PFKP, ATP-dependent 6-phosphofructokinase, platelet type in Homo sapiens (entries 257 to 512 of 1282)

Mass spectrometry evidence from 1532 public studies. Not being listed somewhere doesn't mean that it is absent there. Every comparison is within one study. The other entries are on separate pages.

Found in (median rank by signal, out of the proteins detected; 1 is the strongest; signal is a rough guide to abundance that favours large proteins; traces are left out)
* liver endothelial cells — rank 440 of 8400 (1 study)
* AC16 cells — rank 380 of 6500 (2 studies, 280 to 490)
* Ewing sarcoma cells — rank 410 of 7300 (1 study)
* myoblasts — rank 250 of 2700 (2 studies, 160 to 340)
* monocyte-derived mature dendritic cells (Homo sapiens with Human alphaherpesvirus 2) — rank 300 of 3900 (1 study)
* C1R cells — rank 230 of 2200 (1 study)
* astrocytes — rank 300 of 4000 (3 studies, 200 to 480)
* BxPC-3 cells — rank 280 of 3300 (3 studies, 280 to 490)
* TIG-3 cells — rank 390 of 6700 (1 study)
* BEAS-2B cells — rank 340 of 5100 (2 studies, 180 to 510)
* U251 cells — rank 360 of 5400 (3 studies, 150 to 500)
* monocyte-derived mature dendritic cells — rank 300 of 3900 (1 study)
* dentate gyrus — rank 340 of 4900 (1 study)
* gingival fibroblasts (Homo sapiens with Human alphaherpesvirus 1) — rank 350 of 5200 (1 study)
* LP-1 cells — rank 440 of 8100 (1 study)
* T2 cells — rank 340 of 4700 (1 study)
* ES-2 cells — rank 340 of 4800 (1 study)
* skin organoid epidermis — rank 410 of 7100 (1 study)
* mesenchymal stem cells — rank 340 of 4800 (4 studies, 150 to 660)
* HFFF2 cells (Homo sapiens with Human betaherpesvirus 5) — rank 410 of 6800 (1 study)
* iris — rank 260 of 2800 (1 study)
* HEK293 Flp-In cells — rank 460 of 8400 (1 study)
* T-ALL cells — rank 340 of 4800 (2 studies, 220 to 460)
* MNT-1 cells — rank 380 of 5800 (2 studies, 330 to 430)
* SK-N-SH cells (Homo sapiens with Severe acute respiratory syndrome coronavirus 2) — rank 340 of 4600 (1 study)
* skeletal muscle myotubes — rank 290 of 3400 (2 studies, 99 to 490)
* Ishikawa cells — rank 370 of 5400 (2 studies, 330 to 400)
* 92-1 cells — rank 270 of 2900 (1 study)
* left atrium — rank 370 of 5300 (1 study)
* Hs 766T cells — rank 250 of 2400 (2 studies, 220 to 280)
* THP-1 cells (Homo sapiens with Mycobacterium marinum) — rank 280 of 3100 (1 study)
* HAP1 cells — rank 430 of 7000 (12 studies, middle half 350 to 550)
* Caco-2 cells (Homo sapiens with Severe acute respiratory syndrome coronavirus 2) — rank 370 of 5100 (4 studies, 250 to 430)
* PC-3 and PC-3M cells — rank 260 of 2600 (1 study)
* activated CD4+ T cells — rank 300 of 3400 (1 study)
* hepatic stellate cells — rank 420 of 6400 (1 study)
* SNU-387 cells — rank 420 of 6300 (2 studies, 400 to 430)
* intervertebral disc (Homo sapiens with Mycobacterium tuberculosis) — rank 200 of 1400 (1 study)
* keratinocytes — rank 340 of 4100 (6 studies, 200 to 1000)
* WM-266-4 cells — rank 260 of 2500 (1 study)
* cortical organoids — rank 370 of 4900 (4 studies, 220 to 620)
* H226 cells — rank 300 of 3100 (1 study)
* 451Lu cells — rank 330 of 4000 (1 study)
* cardiac endothelial cells — rank 480 of 8400 (1 study)
* UPMM3 cells — rank 300 of 3200 (1 study)
* microglia — rank 450 of 7200 (1 study)
* KG-1a cells — rank 410 of 6000 (1 study)
* Jurkat cells — rank 400 of 5600 (19 studies, middle half 210 to 540)
* colon cancer cells — rank 420 of 6100 (1 study)
* MIA PaCa-2 cells — rank 380 of 5100 (13 studies, middle half 290 to 510)
* coronary artery smooth muscle cells — rank 320 of 3600 (2 studies, 230 to 410)
* DU145 cells — rank 430 of 6200 (2 studies, 400 to 460)
* ABC-1 cells — rank 310 of 3300 (1 study)
* MDA-MB-435 cells — rank 240 of 2000 (1 study)
* HFFF-TERT fibroblasts (Homo sapiens with Human betaherpesvirus 5) — rank 460 of 7000 (2 studies, 380 to 530)
* LX-2 cells — rank 470 of 7300 (2 studies, 300 to 640)
* ME-1 cells — rank 420 of 5800 (1 study)
* OCI-AML5 cells — rank 420 of 5900 (1 study)
* PeTa cells — rank 330 of 3700 (1 study)
* SEM cells — rank 500 of 8100 (1 study)
* NLF cells — rank 330 of 3600 (1 study)
* iPSC-derived midbrain progenitor cells — rank 450 of 6700 (1 study)
* aortic smooth muscle cells — rank 400 of 5300 (1 study)
* Caco-2 cells — rank 370 of 4500 (7 studies, 120 to 500)
* ALL-SIL cells — rank 320 of 3300 (1 study)
* Caki-1 cells — rank 260 of 2200 (3 studies, 200 to 440)
* substantia nigra — rank 320 of 3200 (4 studies, 150 to 690)
* iPSC-derived endothelial cells — rank 470 of 6700 (1 study)
* H4 cells — rank 410 of 5100 (1 study)
* pericytes (Homo sapiens with Human immunodeficiency virus 1 with Severe acute respiratory syndrome coronavirus 2) — rank 460 of 6500 (1 study)
* MEG-01 cells — rank 490 of 7300 (2 studies, 370 to 600)
* BT12 cells — rank 280 of 2400 (1 study)
* DKFZ-BT40 cells — rank 430 of 5600 (1 study)
* OE19 cells — rank 330 of 3200 (1 study)
* left ventricle myocardium — rank 300 of 2700 (2 studies, 280 to 320)
* SK-N-BE(2) cells — rank 470 of 6600 (2 studies, 350 to 580)
* embryoid bodies — rank 490 of 7200 (1 study)
* RKO cells — rank 420 of 5200 (9 studies, middle half 380 to 550)
* pericytes (Homo sapiens with Severe acute respiratory syndrome coronavirus 2) — rank 470 of 6500 (1 study)
* myospheres — rank 290 of 2500 (1 study)
* NBL-S cells — rank 360 of 3900 (1 study)
* trophectoderm-like cells — rank 540 of 8600 (1 study)
* BT40 cells — rank 400 of 4600 (1 study)
* BJ fibroblasts — rank 290 of 2500 (1 study)
* HEL92.1.7 cells — rank 450 of 5800 (1 study)
* A375 cells — rank 440 of 5600 (16 studies, middle half 260 to 630)
* MelJuSo cells — rank 420 of 5000 (2 studies, 280 to 560)
* monocyte-derived mature dendritic cells (Homo sapiens with Human alphaherpesvirus 1) — rank 370 of 3900 (1 study)
* myoblasts (Homo sapiens with Zika virus) — rank 340 of 3300 (1 study)
* NCM460 cells — rank 220 of 1300 (1 study)
* SiHa cells (Homo sapiens with Human papillomavirus type 16) — rank 380 of 3900 (1 study)
* SK-MEL-2 cells — rank 490 of 6600 (1 study)
* proximal tubular epithelial cells — rank 490 of 6400 (1 study)
* mature monocyte-derived dendritic cells — rank 380 of 3800 (1 study)
* pancreatic stellate cells — rank 320 of 2600 (2 studies, 190 to 440)
* lung tumor — rank 430 of 4700 (5 studies, 270 to 790)
* OV81.2 cells — rank 530 of 7200 (1 study)
* intrahepatic cholangiocarcinoma cell lines — rank 320 of 2700 (1 study)
* cerebral cortex — rank 420 of 4600 (6 studies, 140 to 640)
* motor cortex — rank 350 of 3000 (1 study)
* PANC-1 and stellate cell co-culture — rank 290 of 2200 (1 study)
* Burkitt lymphoma tumor — rank 440 of 4900 (1 study)
* T47D cells — rank 410 of 4300 (8 studies, middle half 280 to 610)
* SNU-475 cells — rank 200 of 1000 (1 study)
* brainstem — rank 400 of 4000 (1 study)
* heart left ventricle — rank 350 of 3100 (5 studies, 260 to 520)
* granulosa cells — rank 400 of 4000 (4 studies, 360 to 450)
* menstrual blood-derived mesenchymal stem cells — rank 230 of 1300 (1 study)
* AML cells — rank 490 of 5800 (4 studies, 220 to 1400)
* A431 cells — rank 500 of 6200 (4 studies, 170 to 970)
* SeAx cells — rank 380 of 3500 (1 study)
* SH-SY5Y cells — rank 540 of 7100 (15 studies, middle half 360 to 1000)
* CD34+ hematopoietic stem/progenitor cells — rank 540 of 7000 (1 study)
* SW48 cells — rank 380 of 3400 (1 study)
* pancreatic stroma — rank 470 of 5300 (1 study)
* femoral artery — rank 390 of 3600 (1 study)
* BT-474 cells — rank 500 of 5800 (4 studies, 270 to 820)
* nasal epithelium ALI culture (Homo sapiens with Severe acute respiratory syndrome coronavirus 2) — rank 430 of 4300 (1 study)
* LN-229 cells — rank 290 of 2000 (2 studies, 220 to 360)
* MEL202 R625G-DEG cells — rank 580 of 7900 (1 study)
* JHOC-5 cells — rank 550 of 6900 (2 studies, 480 to 620)
* mature monocyte-derived dendritic cells (Homo sapiens with human herpesvirus 1) — rank 410 of 3800 (1 study)
* HPAC cells — rank 330 of 2400 (3 studies, 210 to 420)
* U937 cells — rank 490 of 5400 (6 studies, 280 to 2700)
* SU.86.86 cells — rank 590 of 7900 (1 study)
* temporal lobe — rank 410 of 3800 (1 study)
* JeKo-1 cells — rank 500 of 5500 (1 study)
* bone marrow mesenchymal stromal cells — rank 470 of 4800 (2 studies, 210 to 720)
* parietal cortex — rank 410 of 3700 (1 study)
* pancreatic neuroendocrine neoplasm — rank 560 of 7000 (1 study)
* Huh1 cells — rank 510 of 5900 (2 studies, 200 to 830)
* pancreatic cancer cells — rank 530 of 6300 (3 studies, 180 to 980)
* hematopoietic stem cells — rank 400 of 3500 (1 study)
* neuroblastoma cells — rank 420 of 3800 (1 study)
* nasal epithelium ALI culture — rank 440 of 4300 (1 study)
* H441 cells — rank 590 of 7600 (3 studies, 550 to 1100)
* SiHa cells — rank 260 of 1400 (1 study)
* synovial membrane — rank 570 of 7000 (1 study)
* bone marrow stromal cells — rank 370 of 2800 (2 studies)
* PC-3 cells — rank 530 of 5800 (10 studies, middle half 470 to 670)
* UPMD2 cells — rank 390 of 3200 (1 study)
* glioblastoma — rank 410 of 3400 (8 studies, middle half 320 to 690)
* synovial fibroblasts — rank 320 of 2200 (3 studies, 100 to 1300)
* HSMM-C3 cells — rank 450 of 4100 (1 study)
* KG-1 cells — rank 540 of 6000 (1 study)
* MDA-MB-415 cells — rank 440 of 4000 (1 study)
* SUP-T1 cells — rank 360 of 2700 (2 studies, 310 to 420)
* skin-derived mast cells — rank 450 of 4100 (1 study)
* mesangial cells — rank 580 of 6800 (1 study)
* limbal epithelial stem cells — rank 450 of 4100 (1 study)
* gastric cancer cell lines — rank 610 of 7500 (1 study)
* pancreatic ductal adenocarcinoma xenograft (Homo sapiens with Mus musculus) — rank 370 of 2800 (1 study)
* GSC456 glioblastoma stem cells — rank 590 of 7000 (1 study)
* MKN cells — rank 330 of 2200 (1 study)
* pancreatic tumor epithelium — rank 400 of 3200 (1 study)
* choroid plexus organoids — rank 570 of 6300 (1 study)
* H9 embryonic stem cells — rank 480 of 4600 (1 study)
* outer annulus fibrosus — rank 280 of 1500 (1 study)
* AMO-1 cells — rank 450 of 3900 (2 studies, 220 to 680)
* H1299 cells — rank 620 of 7300 (3 studies, 280 to 710)
* HaCaT cells — rank 360 of 2500 (9 studies, middle half 280 to 420)
* HT-29 cells — rank 610 of 7100 (6 studies, 220 to 910)
* iPSC-derived cortical neurons — rank 540 of 5500 (2 studies, 190 to 880)
* skin fibroblasts — rank 460 of 3900 (10 studies, middle half 310 to 580)
* Kasumi-1 cells — rank 490 of 4500 (3 studies, 220 to 2600)
* SK-MEL-28 cells — rank 610 of 7000 (2 studies, 510 to 710)
* occipital cortex — rank 450 of 3800 (1 study)
* uterosacral ligament — rank 220 of 870 (1 study)
* 3D intestinal model (Homo sapiens with Entamoeba histolytica) — rank 260 of 1200 (1 study)
* astrocytes (Homo sapiens with Severe acute respiratory syndrome coronavirus 2) — rank 550 of 5600 (1 study)
* PL45 cells — rank 360 of 2500 (1 study)
* craniopharyngioma — rank 440 of 3600 (1 study)
* SW480 and SW620 cells — rank 440 of 3700 (1 study)
* HEL cells — rank 540 of 5500 (1 study)
* heart — rank 390 of 2800 (5 studies, 50 to 900)
* THP-1 cells — rank 490 of 4400 (20 studies, middle half 300 to 720)
* OCI-AML2 cells — rank 580 of 6100 (1 study)
* T cells — rank 450 of 3700 (7 studies, 280 to 890)
* thyroid gland — rank 470 of 4000 (3 studies, 460 to 700)
* SCC13 cells — rank 490 of 4400 (1 study)
* CD4+ T cells — rank 540 of 5200 (4 studies, 300 to 2000)
* KARPAS-45 cells — rank 440 of 3400 (1 study)
* dorsolateral prefrontal cortex — rank 400 of 2800 (1 study)
* HPB-ALL cells — rank 430 of 3200 (1 study)
* HEK293 cells — rank 560 of 5500 (52 studies, middle half 350 to 860)
* HEK293A cells — rank 500 of 4400 (1 study)
* cervical squamous cell carcinoma cells — rank 610 of 6300 (1 study)
* OVSAHO cells — rank 540 of 5000 (1 study)
* fibroblasts — rank 580 of 5700 (6 studies, 230 to 650)
* THP-1 cells (Homo sapiens with Semliki Forest virus) — rank 540 of 4900 (1 study)
* iPSC-derived astrocytes — rank 630 of 6800 (4 studies, 440 to 1500)
* HFF-1 cells (Homo sapiens with Human betaherpesvirus 5) — rank 550 of 5100 (1 study)
* nasal mucosa — rank 490 of 4000 (1 study)
* metastatic tumor — rank 350 of 2100 (1 study)
* colon submucosa/wall — rank 430 of 3000 (1 study)
* Tig120 fibroblasts — rank 460 of 3500 (1 study)
* RD cells (Homo sapiens with Enterovirus A71) — rank 400 of 2600 (1 study)
* LS1034 cells — rank 700 of 7900 (1 study)
* right ventricle myocardium — rank 400 of 2600 (1 study)
* AML blasts — rank 600 of 5800 (2 studies, 450 to 750)
* lymphoma cell lines — rank 760 of 9100 (1 study)
* bone marrow mesenchymal progenitor cells — rank 470 of 3500 (1 study)
* OCI cells — rank 430 of 2900 (1 study)
* pancreatic ductal adenocarcinoma cells — rank 300 of 1400 (1 study)
* K029A cells — rank 650 of 6600 (1 study)
* jejunal enterocytes — rank 630 of 6200 (1 study)
* MV4-11 cells — rank 640 of 6300 (6 studies, 530 to 2600)
* HFE145 cells — rank 400 of 2400 (1 study)
* ChiPS4 cells — rank 500 of 3900 (1 study)
* 3D bone model — rank 470 of 3300 (1 study)
* DKFZ-BT66 cells — rank 620 of 5700 (1 study)
* LS180 cells — rank 850 of 11000 (1 study)
* WaGa cells (Homo sapiens with Merkel cell polyomavirus) — rank 530 of 4200 (1 study)
* KYSE-270 cells — rank 740 of 8300 (1 study)
* NCI-H292 cells — rank 370 of 2000 (1 study)
* LNCaP-abl cells — rank 360 of 1900 (1 study)
* NCI-H1650 cells — rank 480 of 3300 (1 study)
* pancreatic cancer cell lines — rank 490 of 3500 (1 study)
* CD8+ CAR-T cells — rank 660 of 6400 (1 study)
* colon organoids — rank 480 of 3300 (3 studies, 340 to 740)
* interventricular septum — rank 610 of 5400 (1 study)
* BT-20 cells — rank 650 of 6000 (2 studies, 400 to 890)
* spinal cord — rank 240 of 820 (1 study)
* CD8+ T cells — rank 410 of 2400 (4 studies, 260 to 980)
* infrarenal aorta — rank 410 of 2300 (1 study)
* dental pulp stem cells — rank 560 of 4400 (1 study)
* induced regulatory T cells — rank 500 of 3500 (1 study)
* induced hepatocytes — rank 650 of 5900 (1 study)
* Hs68 cells — rank 290 of 1200 (1 study)
* SET-2 cells — rank 660 of 5900 (1 study)
* CD8+ T cell clones — rank 460 of 2800 (1 study)
* pancreatic tumor — rank 610 of 5100 (4 studies, 450 to 1000)
* SCaBER cells — rank 640 of 5400 (1 study)
* HFF cells infected with parasites (Toxoplasma gondii with Homo sapiens) — rank 550 of 4000 (1 study)
* SIG-M5 cells — rank 660 of 5800 (1 study)
* iPS cells — rank 500 of 3400 (5 studies, 430 to 960)
* P12-ICHIKAWA cells — rank 500 of 3300 (1 study)
* THP-1 macrophages — rank 550 of 4000 (10 studies, middle half 360 to 980)
* dermal fibroblasts — rank 640 of 5300 (10 studies, middle half 320 to 980)
* SGBS preadipocytes — rank 450 of 2600 (1 study)
* ML-2 cells — rank 670 of 5800 (1 study)
* brain parenchyma — rank 210 of 570 (1 study)
* 143B cells — rank 590 of 4500 (1 study)
* SW620 cells — rank 620 of 5000 (6 studies, 470 to 860)
* temporal artery — rank 570 of 4200 (1 study)
* right atrial appendage — rank 560 of 3900 (1 study)
* peripheral blood mononuclear cells — rank 680 of 5900 (5 studies, 290 to 1100)
* Ramos cells — rank 600 of 4500 (5 studies, 450 to 840)
* WM239A cells — rank 750 of 7200 (1 study)
* testis — rank 550 of 3900 (2 studies, 510 to 600)
* memory T cells — rank 660 of 5500 (1 study)
* JSQ-3 cells — rank 510 of 3300 (1 study)
* tumor — rank 710 of 6200 (1 study)
* UT-7 cells — rank 680 of 5900 (1 study)
* colorectal cancer organoids — rank 710 of 6200 (3 studies, 330 to 1500)
* foreskin fibroblasts — rank 490 of 3000 (3 studies, 310 to 760)